AABR07026291.1, Ac1288, Rattus norvegicus

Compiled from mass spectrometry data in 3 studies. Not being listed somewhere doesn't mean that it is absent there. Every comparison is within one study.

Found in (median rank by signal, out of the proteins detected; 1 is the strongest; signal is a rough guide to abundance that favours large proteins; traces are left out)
* heart — #2300 of 6700 (1 study)
* cerebral cortex — #2400 of 3900 (1 study)
* primitive heart tube — #4500 of 7100 (1 study)
* heart primordium — #4800 of 7200 (1 study)